# Proteome of mouse 1-cell embryos (zygotes) [1-309 of 2475]

Zygotes at the late pronuclear stage were collected about a day after hCG from C57BL/6J females mated with PWK/PhJ males, stripped of the zona pellucida and analysed whole by label-free mass spectrometry. At this stage the embryonic genome is still largely silent, so the proteins present were made mostly by the oocyte, with a small contribution from the sperm.

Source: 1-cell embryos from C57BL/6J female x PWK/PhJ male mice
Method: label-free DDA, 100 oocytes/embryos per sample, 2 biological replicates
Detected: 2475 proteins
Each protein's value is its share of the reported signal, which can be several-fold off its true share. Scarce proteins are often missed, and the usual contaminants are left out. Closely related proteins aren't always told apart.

| rank | gene | accession | abundance (ppm) | detected in |
| --- | --- | --- | --- | --- |
| 1 | Ldhb | P16125 | 100000 | 2/2 |
| 2 | Padi6 | Q8K3V4 | 100000 | 2/2 |
| 3 | Uchl1 | Q9R0P9 | 32000 | 2/2 |
| 4 | Hsp90aa1 | P07901 | 24000 | 2/2 |
| 5 | Khdc3 | Q9CWU5 | 23000 | 2/2 |
| 6 | Nlrp5 | Q9R1M5 | 23000 | 2/2 |
| 7 | Nlrp14 | Q6B966 | 21000 | 2/2 |
| 8 | Hspa8 | P63017 | 20000 | 2/2 |
| 9 | Tle6 | Q9WVB3 | 20000 | 2/2 |
| 10 | Actg1 | P63260 | 19000 | 2/2 |
| 11 | Dnmt1 | P13864 | 17000 | 2/2 |
| 12 | Uhrf1 | Q8VDF2 | 17000 | 2/2 |
| 13 | Rps27a | P62983 | 16000 | 2/2 |
| 14 | Prdx1 | P35700 | 15000 | 2/2 |
| 15 | Skp1 | Q9WTX5 | 14000 | 2/2 |
| 16 | Hspa5 | P20029 | 12000 | 2/2 |
| 17 | Pdia3 | P27773 | 12000 | 2/2 |
| 18 | Hsp90b1 | P08113 | 12000 | 2/2 |
| 19 | Pkm | P52480 | 11000 | 2/2 |
| 20 | Tubb4b/Tubb4a | P68372 | 10000 | 2/2 |
| 21 | Tuba1c | P68373 | 10000 | 2/2 |
| 22 | Pla2g4c | Q64GA5 | 9500 | 2/2 |
| 23 | Ywhaz | P63101 | 8000 | 2/2 |
| 24 | Pecr | Q99MZ7 | 7000 | 2/2 |
| 25 | Npm2 | Q80W85 | 6900 | 2/2 |
| 26 | Bpgm | P15327 | 6100 | 2/2 |
| 27 | G6pdx | Q00612 | 5700 | 2/2 |
| 28 | Eef1a1 | P10126 | 5400 | 2/2 |
| 29 | Tuba1b | P05213 | 5200 | 2/2 |
| 30 | Pebp1 | P70296 | 5100 | 2/2 |
| 31 | Prdx2 | Q61171 | 4900 | 2/2 |
| 32 | Gapdh | P16858 | 4800 | 2/2 |
| 33 | Sod1 | P08228 | 4600 | 2/2 |
| 34 | Hspd1 | P63038 | 4400 | 2/2 |
| 35 | Spin1 | Q61142 | 4300 | 2/2 |
| 36 | Ooep | Q9CWE6 | 4300 | 2/2 |
| 37 | Aldh9a1 | Q9JLJ2 | 4200 | 2/2 |
| 38 | Rdx | P26043 | 4100 | 2/2 |
| 39 | Zbed3 | Q9D0L1 | 3900 | 2/2 |
| 40 | Aldh2 | P47738 | 3900 | 2/2 |
| 41 | Gyg1 | Q9R062 | 3700 | 2/2 |
| 42 | Nudt5 | Q9JKX6 | 3600 | 2/2 |
| 43 | Nlrp4f | Q66X05 | 3600 | 2/2 |
| 44 | Ckb | Q04447 | 3600 | 2/2 |
| 45 | Gdpd1 | Q9CRY7 | 3600 | 2/2 |
| 46 | Aldh7a1 | Q9DBF1 | 3300 | 2/2 |
| 47 | Calr | P14211 | 3200 | 2/2 |
| 48 | Oas1c | Q924S2 | 3200 | 2/2 |
| 49 | Akr1b1 | P45376 | 3100 | 2/2 |
| 50 | Cltc | Q68FD5 | 3000 | 2/2 |
| 51 | P4hb | P09103 | 2900 | 2/2 |
| 52 | Mvp | Q9EQK5 | 2900 | 2/2 |
| 53 | Uba1 | Q02053 | 2800 | 2/2 |
| 54 | Aldoa | P05064 | 2800 | 2/2 |
| 55 | Hspe1 | Q64433 | 2700 | 2/2 |
| 56 | Vcp | Q01853 | 2700 | 2/2 |
| 57 | Tubb2b | Q9CWF2 | 2600 | 2/2 |
| 58 | Gdi2 | Q61598 | 2600 | 2/2 |
| 59 | Cfl1 | P18760 | 2500 | 2/2 |
| 60 | Aass | Q99K67 | 2500 | 2/2 |
| 61 | Ywhae | P62259 | 2400 | 2/2 |
| 62 | Acat1 | Q8QZT1 | 2400 | 2/2 |
| 63 | Stip1 | Q60864 | 2300 | 2/2 |
| 64 | Mtmr14 | Q8VEL2 | 2300 | 2/2 |
| 65 | Atp5f1b | P56480 | 2300 | 2/2 |
| 66 | Ywhaq | P68254 | 2200 | 2/2 |
| 67 | Nsf | P46460 | 2100 | 2/2 |
| 68 | Atp5f1a | Q03265 | 2100 | 2/2 |
| 69 | Anxa7 | Q07076 | 2000 | 2/2 |
| 70 | Cryl1 | Q99KP3 | 2000 | 2/2 |
| 71 | Ywhag | P61982 | 2000 | 2/2 |
| 72 | Eno1 | P17182 | 1900 | 2/2 |
| 73 | Mdh2 | P08249 | 1900 | 2/2 |
| 74 | Flnb | Q80X90 | 1900 | 2/2 |
| 75 | Akr1a1 | Q9JII6 | 1900 | 2/2 |
| 76 | Lcp1 | Q61233 | 1900 | 2/2 |
| 77 | Myh9 | Q8VDD5 | 1900 | 2/2 |
| 78 | Adss2 | P46664 | 1800 | 2/2 |
| 79 | Pdia4 | P08003 | 1800 | 2/2 |
| 80 | Hspa4 | Q61316 | 1800 | 2/2 |
| 81 | Eef2 | P58252 | 1700 | 2/2 |
| 82 | Pdcd6ip | Q9WU78 | 1700 | 2/2 |
| 83 | Hsp90ab1 | P11499 | 1600 | 2/2 |
| 84 | Ppia | P17742 | 1600 | 2/2 |
| 85 | Cand1 | Q6ZQ38 | 1600 | 2/2 |
| 86 | Hsph1 | Q61699 | 1600 | 2/2 |
| 87 | Hyou1 | Q9JKR6 | 1500 | 2/2 |
| 88 | St13 | Q99L47 | 1500 | 2/2 |
| 89 | Ube2d3 | P61079 | 1500 | 2/2 |
| 90 | Nlrp9b | Q66X22 | 1500 | 2/2 |
| 91 | Oas1d | Q8VI95 | 1500 | 2/2 |
| 92 | Ddb1 | Q3U1J4 | 1400 | 2/2 |
| 93 | Cul1 | Q9WTX6 | 1400 | 2/2 |
| 94 | Plaa | P27612 | 1400 | 2/2 |
| 95 | Pfn1 | P62962 | 1400 | 2/2 |
| 96 | Rufy1 | Q8BIJ7 | 1400 | 2/2 |
| 97 | Paox | Q8C0L6 | 1400 | 2/2 |
| 98 | Nudc | O35685 | 1300 | 2/2 |
| 99 | Calm3/Calm2/Calm1 | P0DP28 | 1300 | 2/2 |
| 100 | Pdia6 | Q922R8 | 1300 | 2/2 |
| 101 | Prdx4 | O08807 | 1200 | 2/2 |
| 102 | Ecpas | Q6PDI5 | 1200 | 2/2 |
| 103 | Prdx5 | P99029 | 1200 | 2/2 |
| 104 | Hspa9 | P38647 | 1200 | 2/2 |
| 105 | Bub1b | Q9Z1S0 | 1200 | 2/2 |
| 106 | Ldhc | P00342 | 1200 | 2/2 |
| 107 | Cct8 | P42932 | 1100 | 2/2 |
| 108 | Anxa6 | P14824 | 1100 | 2/2 |
| 109 | Kpnb1 | P70168 | 1100 | 2/2 |
| 110 | Nap1l4 | Q78ZA7 | 1100 | 2/2 |
| 111 | Ddx19a | Q61655 | 1100 | 2/2 |
| 112 | Tmsb10 | Q6ZWY8 | 1100 | 1/2 |
| 113 | Akap12 | Q9WTQ5 | 1100 | 2/2 |
| 114 | Eloc | P83940 | 1000 | 2/2 |
| 115 | Eea1 | Q8BL66 | 1000 | 2/2 |
| 116 | Sugt1 | Q9CX34 | 1000 | 2/2 |
| 117 | Rnf114 | Q9ET26 | 1000 | 2/2 |
| 118 | Actc1/Acta1/Actg2/… | P68033 | 1000 | 1/2 |
| 119 | Gda | Q9R111 | 1000 | 2/2 |
| 120 | Apeh | Q8R146 | 1000 | 2/2 |
| 121 | Cfl2 | P45591 | 990 | 2/2 |
| 122 | Arhgdia | Q99PT1 | 990 | 2/2 |
| 123 | Dld | O08749 | 980 | 2/2 |
| 124 | Tubb5 | P99024 | 970 | 2/2 |
| 125 | Tpd52 | Q62393 | 940 | 2/2 |
| 126 | Tkt | P40142 | 940 | 2/2 |
| 127 | Cct5 | P80316 | 940 | 2/2 |
| 128 | Cct2 | P80314 | 920 | 2/2 |
| 129 | Eif4a1 | P60843 | 910 | 2/2 |
| 130 | Immt | Q8CAQ8 | 910 | 2/2 |
| 131 | Ddx6 | P54823 | 910 | 2/2 |
| 132 | Ran | P62827 | 880 | 2/2 |
| 133 | Dync1h1 | Q9JHU4 | 870 | 2/2 |
| 134 | Rbbp7 | Q60973 | 870 | 2/2 |
| 135 | Actn4 | P57780 | 870 | 2/2 |
| 136 | Uba6 | Q8C7R4 | 860 | 2/2 |
| 137 | Bcl2l10 | Q9Z0F3 | 860 | 2/2 |
| 138 | Cct6a | P80317 | 860 | 2/2 |
| 139 | Pgk1 | P09411 | 860 | 2/2 |
| 140 | Gmds | Q8K0C9 | 850 | 2/2 |
| 141 | Canx | P35564 | 840 | 2/2 |
| 142 | Ogdh | Q60597 | 840 | 2/2 |
| 143 | Gstm5 | P48774 | 810 | 2/2 |
| 144 | Lsm14b | Q8CGC4 | 810 | 2/2 |
| 145 | Mecr | Q9DCS3 | 790 | 2/2 |
| 146 | Gpi | P06745 | 790 | 2/2 |
| 147 | Tubb2a | Q7TMM9 | 790 | 2/2 |
| 148 | Thop1 | Q8C1A5 | 780 | 2/2 |
| 149 | Vapa | Q9WV55 | 780 | 2/2 |
| 150 | Wdr1 | O88342 | 770 | 2/2 |
| 151 | Ybx2 | Q9Z2C8 | 760 | 2/2 |
| 152 | Cops4 | O88544 | 760 | 2/2 |
| 153 | Pcna | P17918 | 760 | 2/2 |
| 154 | Mif | P34884 | 750 | 2/2 |
| 155 | Tcp1 | P11983 | 750 | 2/2 |
| 156 | Glrx | Q9QUH0 | 740 | 2/2 |
| 157 | Ube2k | P61087 | 740 | 2/2 |
| 158 | Park7 | Q99LX0 | 730 | 2/2 |
| 159 | Rab14 | Q91V41 | 730 | 2/2 |
| 160 | Kpna2 | P52293 | 730 | 2/2 |
| 161 | Nasp | Q99MD9 | 720 | 2/2 |
| 162 | Slc25a5 | P51881 | 720 | 2/2 |
| 163 | Carhsp1 | Q9CR86 | 710 | 2/2 |
| 164 | Acox3 | Q9EPL9 | 710 | 2/2 |
| 165 | Afg3l2 | Q8JZQ2 | 710 | 2/2 |
| 166 | Rab1a | P62821 | 700 | 2/2 |
| 167 | Tuba3a | P05214 | 700 | 2/2 |
| 168 | Cct7 | P80313 | 700 | 2/2 |
| 169 | Cox4i1 | P19783 | 690 | 2/2 |
| 170 | Slc25a31 | Q3V132 | 690 | 2/2 |
| 171 | Myh11 | O08638 | 670 | 2/2 |
| 172 | Nlrp4a | Q8BU40 | 670 | 2/2 |
| 173 | Rab7a | P51150 | 660 | 2/2 |
| 174 | Arg2 | O08691 | 660 | 2/2 |
| 175 | Txndc5 | Q91W90 | 650 | 2/2 |
| 176 | Cct3 | P80318 | 650 | 2/2 |
| 177 | Eef1d | P57776 | 640 | 2/2 |
| 178 | Miox | Q9QXN5 | 640 | 2/2 |
| 179 | Otub1 | Q7TQI3 | 640 | 2/2 |
| 180 | Dnaja2 | Q9QYJ0 | 640 | 2/2 |
| 181 | Ada | P03958 | 630 | 2/2 |
| 182 | Pdcd5 | P56812 | 630 | 2/2 |
| 183 | Usp9x | P70398 | 620 | 2/2 |
| 184 | Tpi1 | P17751 | 620 | 2/2 |
| 185 | Ak2 | Q9WTP6 | 620 | 2/2 |
| 186 | Map4 | P27546 | 620 | 2/2 |
| 187 | Eif5a | P63242 | 610 | 2/2 |
| 188 | Psmd5 | Q8BJY1 | 610 | 2/2 |
| 189 | Rab2a | P53994 | 600 | 2/2 |
| 190 | Fabp5 | Q05816 | 600 | 2/2 |
| 191 | Pls1 | Q3V0K9 | 600 | 2/2 |
| 192 | Tomm34 | Q9CYG7 | 600 | 2/2 |
| 193 | Phb1 | P67778 | 600 | 2/2 |
| 194 | Igf2bp2 | Q5SF07 | 590 | 2/2 |
| 195 | Lonp1 | Q8CGK3 | 590 | 2/2 |
| 196 | Vdac3 | Q60931 | 580 | 2/2 |
| 197 | Tpt1 | P63028 | 580 | 2/2 |
| 198 | Ipo5 | Q8BKC5 | 580 | 2/2 |
| 199 | Rab11b | P46638 | 570 | 2/2 |
| 200 | Tbc1d15 | Q9CXF4 | 570 | 2/2 |
| 201 | Naca | Q60817 | 560 | 2/2 |
| 202 | Rad23b | P54728 | 560 | 2/2 |
| 203 | Ggct | Q9D7X8 | 550 | 2/2 |
| 204 | Gstp1/Gstp2 | P19157 | 550 | 2/2 |
| 205 | Pcbp1 | P60335 | 550 | 2/2 |
| 206 | Dnm1l | Q8K1M6 | 550 | 2/2 |
| 207 | Fbp1 | Q9QXD6 | 540 | 2/2 |
| 208 | Ppp2r1a | Q76MZ3 | 540 | 2/2 |
| 209 | Myl6 | Q60605 | 530 | 2/2 |
| 210 | Cct4 | P80315 | 520 | 2/2 |
| 211 | Dcp1a | Q91YD3 | 520 | 2/2 |
| 212 | Txnrd1 | Q9JMH6 | 520 | 2/2 |
| 213 | Dynll1 | P63168 | 520 | 2/2 |
| 214 | Ap1b1 | O35643 | 500 | 2/2 |
| 215 | Atp2a2 | O55143 | 500 | 2/2 |
| 216 | Tacc3 | Q9JJ11 | 500 | 2/2 |
| 217 | Mdh1 | P14152 | 480 | 2/2 |
| 218 | Ak4 | Q9WUR9 | 480 | 2/2 |
| 219 | Rhpn2 | Q8BWR8 | 480 | 2/2 |
| 220 | Rplp2 | P99027 | 480 | 2/2 |
| 221 | Marchf5 | Q3KNM2 | 470 | 2/2 |
| 222 | Idh3a | Q9D6R2 | 470 | 2/2 |
| 223 | Edc4 | Q3UJB9 | 470 | 2/2 |
| 224 | Copa | Q8CIE6 | 460 | 2/2 |
| 225 | Dlst | Q9D2G2 | 450 | 2/2 |
| 226 | Tuba4a | P68368 | 450 | 2/2 |
| 227 | Uso1 | Q9Z1Z0 | 450 | 2/2 |
| 228 | Pitrm1 | Q8K411 | 450 | 2/2 |
| 229 | Ipo8 | Q7TMY7 | 450 | 2/2 |
| 230 | Kbtbd8 | Q3UQV5 | 440 | 2/2 |
| 231 | Pgs1 | Q8BHF7 | 440 | 2/2 |
| 232 | Ywhab | Q9CQV8 | 440 | 2/2 |
| 233 | Atox1 | O08997 | 440 | 2/2 |
| 234 | Fh | P97807 | 440 | 2/2 |
| 235 | H3-3a/H3-5 | P84244 | 430 | 2/2 |
| 236 | Cs | Q9CZU6 | 430 | 2/2 |
| 237 | Tsc22d1 | P62500 | 430 | 2/2 |
| 238 | Nsfl1c | Q9CZ44 | 430 | 2/2 |
| 239 | Dstn | Q9R0P5 | 420 | 2/2 |
| 240 | Atp6v1a | P50516 | 420 | 2/2 |
| 241 | Rpn1 | Q91YQ5 | 420 | 2/2 |
| 242 | Dynll2 | Q9D0M5 | 420 | 2/2 |
| 243 | Dnaja4 | Q9JMC3 | 420 | 2/2 |
| 244 | Aifm1 | Q9Z0X1 | 420 | 2/2 |
| 245 | Cops2 | P61202 | 410 | 2/2 |
| 246 | Cse1l | Q9ERK4 | 410 | 2/2 |
| 247 | Copb1 | Q9JIF7 | 410 | 2/2 |
| 248 | Dnajc7 | Q9QYI3 | 410 | 2/2 |
| 249 | Jpt2 | Q6PGH2 | 410 | 2/2 |
| 250 | Tubb6 | Q922F4 | 400 | 2/2 |
| 251 | Ahsa1 | Q8BK64 | 400 | 2/2 |
| 252 | Atg16l1 | Q8C0J2 | 400 | 2/2 |
| 253 | Lamb1 | P02469 | 400 | 2/2 |
| 254 | Upp1 | P52624 | 390 | 2/2 |
| 255 | Vat1 | Q62465 | 390 | 2/2 |
| 256 | Eprs1 | Q8CGC7 | 390 | 2/2 |
| 257 | Elob | P62869 | 390 | 2/2 |
| 258 | Rars1 | Q9D0I9 | 380 | 2/2 |
| 259 | Creld2 | Q9CYA0 | 380 | 2/2 |
| 260 | Sub1 | P11031 | 380 | 2/2 |
| 261 | Igf2bp3 | Q9CPN8 | 380 | 2/2 |
| 262 | Cops3 | O88543 | 370 | 2/2 |
| 263 | Ddx3x/D1Pas1 | Q62167 | 370 | 2/2 |
| 264 | Ganab | Q8BHN3 | 370 | 2/2 |
| 265 | Eef1g | Q9D8N0 | 370 | 2/2 |
| 266 | Pafah1b1 | P63005 | 370 | 2/2 |
| 267 | Cisd1 | Q91WS0 | 370 | 2/2 |
| 268 | Dlat | Q8BMF4 | 370 | 2/2 |
| 269 | Fahd2a | Q3TC72 | 360 | 2/2 |
| 270 | Nexn | Q7TPW1 | 360 | 2/2 |
| 271 | Rpe | Q8VEE0 | 360 | 2/2 |
| 272 | Mthfd1 | Q922D8 | 360 | 2/2 |
| 273 | Arf5 | P84084 | 350 | 1/2 |
| 274 | Ppa1 | Q9D819 | 350 | 2/2 |
| 275 | Btf3l4 | Q9CQH7 | 350 | 2/2 |
| 276 | Atp6v1b2 | P62814 | 350 | 2/2 |
| 277 | Usp5 | P56399 | 350 | 2/2 |
| 278 | Akr7a2 | Q8CG76 | 340 | 2/2 |
| 279 | Nipsnap2 | O55126 | 340 | 2/2 |
| 280 | Ubqln1 | Q8R317 | 340 | 2/2 |
| 281 | Cops6 | O88545 | 340 | 2/2 |
| 282 | Hsd17b4 | P51660 | 340 | 2/2 |
| 283 | Nlrp4b | Q8C6J9 | 340 | 2/2 |
| 284 | Cul4b | A2A432 | 340 | 2/2 |
| 285 | Pacsin2 | Q9WVE8 | 340 | 2/2 |
| 286 | Dppa5a | Q9CQS7 | 330 | 2/2 |
| 287 | Strn | O55106 | 330 | 2/2 |
| 288 | Eef1b | O70251 | 330 | 2/2 |
| 289 | Eif2s3x/Eif2s3y | Q9Z0N1 | 330 | 2/2 |
| 290 | Cyb5r3 | Q9DCN2 | 330 | 2/2 |
| 291 | Ncl | P09405 | 330 | 2/2 |
| 292 | Fbxw15 | L7N1X6 | 330 | 2/2 |
| 293 | Rab3gap2 | Q8BMG7 | 320 | 2/2 |
| 294 | Gps1 | Q99LD4 | 320 | 2/2 |
| 295 | Uchl3/Uchl4 | Q9JKB1 | 320 | 2/2 |
| 296 | Gnpda2 | Q9CRC9 | 320 | 2/2 |
| 297 | Pfdn2 | O70591 | 320 | 2/2 |
| 298 | Ahcy | P50247 | 310 | 2/2 |
| 299 | Ktn1 | Q61595 | 310 | 2/2 |
| 300 | Cops7a | Q9CZ04 | 310 | 2/2 |
| 301 | Rab6a | P35279 | 300 | 2/2 |
| 302 | Rpn2 | Q9DBG6 | 300 | 2/2 |
| 303 | Cops5 | O35864 | 300 | 2/2 |
| 304 | Plat | P11214 | 300 | 2/2 |
| 305 | Lsm2 | O35900 | 300 | 2/2 |
| 306 | Ube2g1 | P62254 | 300 | 2/2 |
| 307 | Adprh | P54923 | 300 | 2/2 |
| 308 | Acta1/Actc1/Actg2/… | P68134 | 300 | 1/2 |
| 309 | Rab3gap1 | Q80UJ7 | 290 | 2/2 |

Maternal proteins still fill the top of the list: lactate dehydrogenase B, PADI6, KHDC3, NLRP5, NLRP14, TLE6 and nucleoplasmin-2, the last of which remodels sperm chromatin after fertilization. DNMT1 and UHRF1 remain prominent.